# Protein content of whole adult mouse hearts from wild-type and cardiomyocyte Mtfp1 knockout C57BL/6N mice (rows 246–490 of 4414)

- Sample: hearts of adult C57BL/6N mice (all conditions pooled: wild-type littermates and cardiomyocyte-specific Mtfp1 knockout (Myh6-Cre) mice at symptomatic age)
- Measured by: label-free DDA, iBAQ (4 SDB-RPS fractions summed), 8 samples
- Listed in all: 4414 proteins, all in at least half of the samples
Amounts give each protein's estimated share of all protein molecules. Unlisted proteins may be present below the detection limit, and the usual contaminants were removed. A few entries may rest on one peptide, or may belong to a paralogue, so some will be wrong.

Atp1b1 (Sodium/potassium-transporting ATPase subunit beta-1) [P14094]: 0.055%; Myoz2 (Myozenin-2) [Q9JJW5]: 0.055%; Cfl2 (Cofilin-2) [P45591]: 0.055%; Ptma (Prothymosin alpha) [P26350]: 0.053%; Mtx2 (Metaxin-2) [O88441]: 0.052%; Eif5a (Eukaryotic translation initiation factor 5A-1) [P63242]: 0.052%; Actb (Actin, cytoplasmic 1) [P60710]: 0.051%; Spr (Sepiapterin reductase) [Q64105]: 0.05%; Arhgdia (Rho GDP-dissociation inhibitor 1) [Q99PT1]: 0.049%; Eef2 (Elongation factor 2) [P58252]: 0.049%; Acyp2 (Acylphosphatase-2) [P56375]: 0.048%; Ndufa1 (NADH dehydrogenase [ubiquinone] 1 alpha subcomplex subunit 1) [O35683]: 0.048%; Fis1 (Mitochondrial fission 1 protein) [Q9CQ92]: 0.048%; Rps28 (Small ribosomal subunit protein eS28) [P62858]: 0.047%; Slc25a13 (Electrogenic aspartate/glutamate antiporter SLC25A13, mitochondrial) [Q9QXX4]: 0.047%; Apoo (MICOS complex subunit Mic26) [Q9DCZ4]: 0.047%.
Ahsg (Alpha-2-HS-glycoprotein) [P29699]: 0.047%; Pdhx (Pyruvate dehydrogenase protein X component, mitochondrial) [Q8BKZ9]: 0.045%; Gsto1 (Glutathione S-transferase omega-1) [O09131]: 0.042%; Fth1 (Ferritin heavy chain) [P09528]: 0.042%; Cox7b (Cytochrome c oxidase subunit 7B, mitochondrial) [P56393]: 0.042%; Hibadh (3-hydroxyisobutyrate dehydrogenase, mitochondrial) [Q99L13]: 0.042%; Pdlim5 (PDZ and LIM domain protein 5) [Q8CI51]: 0.042%; Hibch (3-hydroxyisobutyryl-CoA hydrolase, mitochondrial) [Q8QZS1]: 0.041%; Ywhaz (14-3-3 protein zeta/delta) [P63101]: 0.041%; Coq8a (Atypical kinase COQ8A, mitochondrial) [Q60936]: 0.041%; Aldh4a1 (Delta-1-pyrroline-5-carboxylate dehydrogenase, mitochondrial) [Q8CHT0]: 0.04%; Ctsd (Cathepsin D) [P18242]: 0.04%; Trim72 (Tripartite motif-containing protein 72) [Q1XH17]: 0.04%; Anxa6 (Annexin) [F8WIT2]: 0.04%; Timm13 (Mitochondrial import inner membrane translocase subunit Tim13) [P62075]: 0.04%; Ephx2 (Bifunctional epoxide hydrolase 2) [P34914]: 0.039%.
Hsdl2 (Hydroxysteroid dehydrogenase-like protein 2) [Q2TPA8]: 0.039%; Aifm1 (Apoptosis-inducing factor 1, mitochondrial) [Q9Z0X1]: 0.039%; Pccb (Propionyl-CoA carboxylase beta chain, mitochondrial) [Q99MN9]: 0.038%; Selenbp1/Selenbp2 (Methanethiol oxidase) [P17563]: 0.037%; Anxa2 (Annexin A2) [P07356]: 0.037%; Kgd4 (Alpha-ketoglutarate dehydrogenase component 4) [Q9CQX8]: 0.037%; Apool (MICOS complex subunit Mic27) [Q78IK4]: 0.037%; Mtch2 (Mitochondrial carrier homolog 2) [Q791V5]: 0.036%; Ak3 (GTP:AMP phosphotransferase AK3, mitochondrial) [Q9WTP7]: 0.036%; Gstm1 (Glutathione S-transferase Mu 1) [P10649]: 0.036%; Suclg2 (Succinate--CoA ligase [GDP-forming] subunit beta, mitochondrial) [Q9Z2I8]: 0.036%; Ddt (D-dopachrome decarboxylase) [O35215]: 0.035%; Adk (Adenosine kinase) [P55264]: 0.034%; C1qbp (Complement component 1 Q subcomponent-binding protein, mitochondrial) [O35658]: 0.034%; Mtnd5 (NADH-ubiquinone oxidoreductase chain 5) [P03921]: 0.034%; Glrx5 (Glutaredoxin-related protein 5, mitochondrial) [Q80Y14]: 0.034%.
Ube2n (Ubiquitin-conjugating enzyme E2 N) [P61089]: 0.034%; Fkbp1a (Peptidyl-prolyl cis-trans isomerase FKBP1A) [P26883]: 0.033%; Mt-Cyb (Cytochrome b) [P00158]: 0.033%; Vcp (Transitional endoplasmic reticulum ATPase) [Q01853]: 0.033%; Clybl (Citramalyl-CoA lyase, mitochondrial) [Q8R4N0]: 0.033%; Gsta4 (Glutathione S-transferase A4) [P24472]: 0.033%; Mgst3 (Glutathione S-transferase 3, mitochondrial) [Q9CPU4]: 0.032%; Acad12 (Acyl-Coenzyme A dehydrogenase family, member 12) [D3Z7X0]: 0.032%; Gnb2 (Guanine nucleotide-binding protein G(I)/G(S)/G(T) subunit beta-2) [P62880]: 0.032%; Ighg2b (Immunoglobulin heavy constant gamma 2B) [P01867]: 0.032%; Fam162a (Protein FAM162A) [Q9D6U8]: 0.031%; Mtco1 (Cytochrome c oxidase subunit 1) [P00397]: 0.031%; Cav1 (Caveolin-1) [P49817]: 0.031%; Fundc2 (FUN14 domain-containing protein 2) [Q9D6K8]: 0.03%; Ube2l3 (Ubiquitin-conjugating enzyme E2 L3) [P68037]: 0.03%; Adh5 (Alcohol dehydrogenase class-3) [P28474]: 0.03%.
Hpx (Hemopexin) [Q91X72]: 0.03%; Smpx (Small muscular protein) [Q9DC77]: 0.03%; Apoa2 (Apolipoprotein A-II) [P09813]: 0.03%; Eci2 (Enoyl-CoA delta isomerase 2) [Q9WUR2]: 0.029%; Higd1a (HIG1 domain family member 1A, mitochondrial) [Q9JLR9]: 0.029%; Mccc2 (Methylcrotonoyl-CoA carboxylase beta chain, mitochondrial) [Q3ULD5]: 0.029%; Pzp (Pregnancy zone protein) [Q61838]: 0.029%; Sumo2 (Small ubiquitin-related modifier 2) [P61957]: 0.029%; Pcca (Propionyl-CoA carboxylase alpha chain, mitochondrial) [Q91ZA3]: 0.029%; Isoc2a (Isochorismatase domain-containing protein 2A) [P85094]: 0.029%; Anxa5 (Annexin A5) [P48036]: 0.029%; Cox20 (Cytochrome c oxidase assembly protein COX20, mitochondrial) [Q9D7J4]: 0.029%; Gdi2 (Rab GDP dissociation inhibitor beta) [Q61598]: 0.029%; H1-2 (Histone H1.2) [P15864]: 0.029%; Rab1a (Ras-related protein Rab-1A) [P62821]: 0.029%; Cyb5a (Cytochrome b5) [P56395]: 0.028%.
Samm50 (Sorting and assembly machinery component 50 homolog) [Q8BGH2]: 0.028%; Tuba1c (Tubulin alpha-1C chain) [P68373]: 0.028%; Ugp2 (UTP--glucose-1-phosphate uridylyltransferase) [Q91ZJ5]: 0.027%; Esd (S-formylglutathione hydrolase) [Q9R0P3]: 0.027%; Cdc42 (Cell division control protein 42 homolog) [P60766]: 0.027%; Smyd1 (Histone-lysine N-methyltransferase Smyd1) [P97443]: 0.027%; Mccc1 (Methylcrotonoyl-CoA carboxylase subunit alpha, mitochondrial) [Q99MR8]: 0.027%; Ppa2 (Inorganic pyrophosphatase 2, mitochondrial) [Q91VM9]: 0.027%; Rps12 (Small ribosomal subunit protein eS12) [P63323]: 0.026%; Ube2d3/Ube2d2 (Ubiquitin-conjugating enzyme E2 D3) [P61079]: 0.026%; Ogdhl (2-oxoglutarate dehydrogenase-like, mitochondrial) [B2RXT3]: 0.026%; Grhpr (Glyoxylate reductase/hydroxypyruvate reductase) [Q91Z53]: 0.026%; Lrpprc (Leucine-rich PPR motif-containing protein, mitochondrial) [Q6PB66]: 0.026%; Pgls (6-phosphogluconolactonase) [Q9CQ60]: 0.026%; Hsd17b8 ((3R)-3-hydroxyacyl-CoA dehydrogenase) [P50171]: 0.026%; Coq6 (Ubiquinone biosynthesis monooxygenase COQ6, mitochondrial) [Q8R1S0]: 0.026%.
Hk2 (Hexokinase-2) [O08528]: 0.026%; Wdr1 (WD repeat-containing protein 1) [O88342]: 0.025%; Chchd2 (Coiled-coil-helix-coiled-coil-helix domain-containing protein 2) [Q9D1L0]: 0.025%; Eef1g (Elongation factor 1-gamma) [Q9D8N0]: 0.025%; Glo1 (Lactoylglutathione lyase) [Q9CPU0]: 0.025%; Dbi (Acyl-CoA-binding protein) [P31786]: 0.025%; Msn (Moesin) [P26041]: 0.025%; Ran (GTP-binding nuclear protein Ran) [P62827]: 0.025%; Rpl34 (Large ribosomal subunit protein eL34) [Q9D1R9]: 0.025%; Gja1 (Gap junction alpha-1 protein) [P23242]: 0.025%; Rps17 (Small ribosomal subunit protein eS17) [P63276]: 0.024%; Atox1 (Copper transport protein ATOX1) [O08997]: 0.024%; Plin3 (Perilipin-3) [Q9DBG5]: 0.024%; Cbr4 (3-oxoacyl-[acyl-carrier-protein] reductase) [Q91VT4]: 0.024%; Fabp5 (Fatty acid-binding protein 5) [Q05816]: 0.024%; Sh3bgr (SH3 domain-binding glutamic acid-rich protein) [Q9WUZ7]: 0.024%.
Phpt1 (14 kDa phosphohistidine phosphatase) [Q9DAK9]: 0.024%; Actn2 (Alpha-actinin-2) [Q9JI91]: 0.023%; Dbt (Lipoamide acyltransferase component of branched-chain alpha-keto acid dehydrogenase complex, mitochondrial) [P53395]: 0.023%; Grpel1 (GrpE protein homolog 1, mitochondrial) [Q99LP6]: 0.023%; Glud1 (Glutamate dehydrogenase 1, mitochondrial) [P26443]: 0.023%; Ca1 (Carbonic anhydrase 1) [P13634]: 0.023%; Myom2 (Myomesin 2) [Q14BI5]: 0.023%; Ak2 (Adenylate kinase 2, mitochondrial) [Q9WTP6]: 0.023%; Slc16a1 (Monocarboxylate transporter 1) [P53986]: 0.023%; Nit2 (Omega-amidase NIT2) [Q9JHW2]: 0.022%; Cavin4 (Caveolae-associated protein 4) [A2AMM0]: 0.022%; Ppp2r1a (Serine/threonine-protein phosphatase 2A 65 kDa regulatory subunit A alpha isoform) [Q76MZ3]: 0.022%; Ppid (Peptidyl-prolyl cis-trans isomerase D) [Q9CR16]: 0.022%; Ckb (Creatine kinase B-type) [Q04447]: 0.022%; Tagln2 (Transgelin-2) [Q9WVA4]: 0.022%; Ehd2 (EH domain-containing protein 2) [Q8BH64]: 0.022%.
Mrpl12 (Large ribosomal subunit protein bL12m) [Q9DB15]: 0.022%; Rps14 (Small ribosomal subunit protein uS11) [P62264]: 0.022%; Rpsa (Small ribosomal subunit protein uS2) [P14206]: 0.021%; Mtatp6 (ATP synthase F(0) complex subunit a) [P00848]: 0.021%; Letm1 (Mitochondrial proton/calcium exchanger protein) [Q9Z2I0]: 0.021%; Bola3 (BolA-like protein 3) [Q8CEI1]: 0.021%; Pdk2 ([Pyruvate dehydrogenase (acetyl-transferring)] kinase isozyme 2, mitochondrial) [Q9JK42]: 0.021%; Mmut (Methylmalonyl-CoA mutase, mitochondrial) [P16332]: 0.021%; Rplp0 (Large ribosomal subunit protein uL10) [P14869]: 0.021%; Acadsb (Short/branched chain specific acyl-CoA dehydrogenase, mitochondrial) [Q9DBL1]: 0.021%; Vapb (Vesicle-associated membrane protein-associated protein B) [Q9QY76]: 0.021%; Rps3a (Small ribosomal subunit protein eS1) [P97351]: 0.021%; Fahd2a (Oxaloacetate tautomerase Fahd2a, mitochondrial) [Q3TC72]: 0.021%; Akr1b10 (aldose reductase) [G5E895]: 0.021%; Mcee (Methylmalonyl-CoA epimerase, mitochondrial) [Q9D1I5]: 0.021%; Lonp1 (Lon protease homolog, mitochondrial) [Q8CGK3]: 0.021%.
Slirp (SRA stem-loop-interacting RNA-binding protein, mitochondrial) [Q9D8T7]: 0.021%; Pgam1 (Phosphoglycerate mutase 1) [Q9DBJ1]: 0.021%; Adss1 (Adenylosuccinate synthetase isozyme 1) [P28650]: 0.021%; Hsp90aa1 (Heat shock protein HSP 90-alpha) [P07901]: 0.02%; Dynll2 (Dynein light chain 2, cytoplasmic) [Q9D0M5]: 0.02%; Lypla1 (Acyl-protein thioesterase 1) [P97823]: 0.02%; Tomm22 (Mitochondrial import receptor subunit TOM22 homolog) [Q9CPQ3]: 0.02%; Naxe (NAD(P)H-hydrate epimerase) [Q8K4Z3]: 0.02%; Dstn (Destrin) [Q9R0P5]: 0.02%; Coq7 (NADPH-dependent 3-demethoxyubiquinone 3-hydroxylase, mitochondrial) [P97478]: 0.02%; Psma4 (Proteasome subunit alpha type-4) [Q9R1P0]: 0.02%; Sec31b (Protein transport protein Sec31B) [Q3TZ89]: 0.02%; Fgg (Fibrinogen gamma chain) [Q8VCM7]: 0.02%; Aldh5a1 (Succinate-semialdehyde dehydrogenase, mitochondrial) [Q8BWF0]: 0.019%; Hk1 (Hexokinase-1) [P17710]: 0.019%; Rps23 (Small ribosomal subunit protein uS12) [P62267]: 0.019%.
Ehd1 (EH domain-containing protein 1) [Q9WVK4]: 0.019%; Rab11b/Rab11a (Ras-related protein Rab-11B) [P46638]: 0.019%; Nceh1 (Neutral cholesterol ester hydrolase 1) [Q8BLF1]: 0.019%; Cavin2 (Caveolae-associated protein 2) [Q63918]: 0.019%; Eef1b (Elongation factor 1-beta) [O70251]: 0.019%; Auh (Methylglutaconyl-CoA hydratase, mitochondrial) [Q9JLZ3]: 0.019%; Naca (Nascent polypeptide-associated complex subunit alpha, muscle-specific form) [P70670]: 0.019%; Rps20 (Small ribosomal subunit protein uS10) [P60867]: 0.019%; Glod4 (Glyoxalase domain-containing protein 4) [Q9CPV4]: 0.019%; Bcl2l13 (Bcl-2-like protein 13) [P59017]: 0.019%; Rps19 (Small ribosomal subunit protein eS19) [Q9CZX8]: 0.019%; Calr (Calreticulin) [P14211]: 0.019%; Hrc (Histidine rich calcium binding protein) [G5E8J6]: 0.019%; Rps4x (Small ribosomal subunit protein eS4) [P62702]: 0.019%; Fkbp3 (Peptidyl-prolyl cis-trans isomerase FKBP3) [Q62446]: 0.019%; Oat (Ornithine aminotransferase, mitochondrial) [P29758]: 0.019%.
Ptgr2 (Prostaglandin reductase 2) [Q8VDQ1]: 0.019%; Blvrb (Flavin reductase (NADPH)) [Q923D2]: 0.018%; Gimap8 (GTPase IMAP family member 8) [Q75N62]: 0.018%; Opa1 (Dynamin-like GTPase OPA1, mitochondrial) [P58281]: 0.018%; Ak4 (Adenylate kinase 4, mitochondrial) [Q9WUR9]: 0.018%; Apoa4 (Apolipoprotein A-IV) [P06728]: 0.018%; P4hb (Protein disulfide-isomerase) [P09103]: 0.018%; Rps7 (Small ribosomal subunit protein eS7) [P62082]: 0.018%; Apoc1 (Apolipoprotein C-I) [P34928]: 0.018%; Rps5 (Small ribosomal subunit protein uS7) [P97461]: 0.018%; Fahd1 (Oxaloacetate tautomerase FAHD1, mitochondrial) [Q8R0F8]: 0.018%; Bckdha (2-oxoisovalerate dehydrogenase subunit alpha, mitochondrial) [P50136]: 0.018%; Tmem109 (Voltage-gated monoatomic cation channel TMEM109) [Q3UBX0]: 0.018%; Cat (Catalase) [P24270]: 0.018%; Ftl1 (Ferritin light chain 1) [P29391]: 0.018%; Rps3 (Small ribosomal subunit protein uS3) [P62908]: 0.018%.
Hdhd2 (Haloacid dehalogenase-like hydrolase domain-containing protein 2) [Q3UGR5]: 0.018%; Abracl (Costars family protein ABRACL) [Q4KML4]: 0.018%; Ehd4 (EH domain-containing protein 4) [Q9EQP2]: 0.017%; Rpl23a (Large ribosomal subunit protein uL23) [P62751]: 0.017%; Sdhc (Succinate dehydrogenase cytochrome b560 subunit, mitochondrial) [Q9CZB0]: 0.017%; Nampt (Nicotinamide phosphoribosyltransferase) [Q99KQ4]: 0.017%; Rps27a/Uba52/Ubb/… (Ubiquitin-ribosomal protein eS31 fusion protein) [P62983]: 0.017%; Mpi (Mannose-6-phosphate isomerase) [Q924M7]: 0.017%; Glrx (Glutaredoxin-1) [Q9QUH0]: 0.017%; Gpx4 (Phospholipid hydroperoxide glutathione peroxidase GPX4) [O70325]: 0.017%; Rpl12 (Large ribosomal subunit protein uL11) [P35979]: 0.017%; Rac1/Rac3 (Ras-related C3 botulinum toxin substrate 1) [P63001]: 0.017%; Fgb (Fibrinogen beta chain) [Q8K0E8]: 0.017%; Ptms (Parathymosin) [Q9D0J8]: 0.017%; Rtn4ip1 (NAD(P)H oxidoreductase RTN4IP1, mitochondrial) [Q924D0]: 0.017%; S100a6 (Protein S100-A6) [P14069]: 0.017%.
Gyg1 (Glycogenin-1) [Q9R062]: 0.017%; Hnrnpk (Heterogeneous nuclear ribonucleoprotein K) [P61979]: 0.017%; Vcl (Vinculin) [Q64727]: 0.017%; Rps8 (Small ribosomal subunit protein eS8) [P62242]: 0.017%; Iars2 (Isoleucine--tRNA ligase, mitochondrial) [Q8BIJ6]: 0.017%; Gnai2 (Guanine nucleotide-binding protein G(i) subunit alpha-2) [P08752]: 0.017%; Serpinb6 (Serpin B6) [Q60854]: 0.016%; Adipoq (Adiponectin) [Q60994]: 0.016%; Akr7a2 (Aflatoxin B1 aldehyde reductase member 2) [Q8CG76]: 0.016%; Pdcd5 (Programmed cell death protein 5) [P56812]: 0.016%; Ces1d (Carboxylesterase 1D) [Q8VCT4]: 0.016%; Idh1 (Isocitrate dehydrogenase [NADP] cytoplasmic) [O88844]: 0.016%; Prxl2b (Prostamide/prostaglandin F synthase) [Q9DB60]: 0.016%; Eif1 (Eukaryotic translation initiation factor 1) [P48024]: 0.016%; Rps25 (Small ribosomal subunit protein eS25) [P62852]: 0.016%; Pcbp1 (Poly(rC)-binding protein 1) [P60335]: 0.016%.
Gstz1 (Maleylacetoacetate isomerase) [Q9WVL0]: 0.016%; Nutf2 (Nuclear transport factor 2) [P61971]: 0.016%; Tgm2 (Protein-glutamine gamma-glutamyltransferase 2) [P21981]: 0.016%; Uba1 (Ubiquitin-like modifier-activating enzyme 1) [Q02053]: 0.016%; Rpl9 (Large ribosomal subunit protein uL6) [P51410]: 0.016%; Pdia3 (Protein disulfide-isomerase A3) [P27773]: 0.016%; S100a10 (Protein S100-A10) [P08207]: 0.016%; Rpl29 (Large ribosomal subunit protein eL29) [P47915]: 0.016%; Nqo1 (NAD(P)H dehydrogenase [quinone] 1) [Q64669]: 0.016%; Rap1a (Ras-related protein Rap-1A) [P62835]: 0.016%; Coq3 (Ubiquinone biosynthesis O-methyltransferase, mitochondrial) [Q8BMS4]: 0.016%; Scp2 (Sterol carrier protein 2) [P32020]: 0.016%; Ighg2c (Ig gamma-2A chain C region secreted form) [P01864]: 0.016%; Acad9 (Complex I assembly factor ACAD9, mitochondrial) [Q8JZN5]: 0.015%; Rpl13 (Large ribosomal subunit protein eL13) [P47963]: 0.015%; Timm8a1 (Mitochondrial import inner membrane translocase subunit Tim8 A) [Q9WVA2]: 0.015%.
Rack1 (Small ribosomal subunit protein RACK1) [P68040]: 0.015%; Psme1 (Proteasome activator complex subunit 1) [P97371]: 0.015%; Rpl8 (Large ribosomal subunit protein uL2) [P62918]: 0.015%; Kng1 (Kininogen-1) [O08677]: 0.015%; Rpl23 (Large ribosomal subunit protein uL14) [P62830]: 0.015%.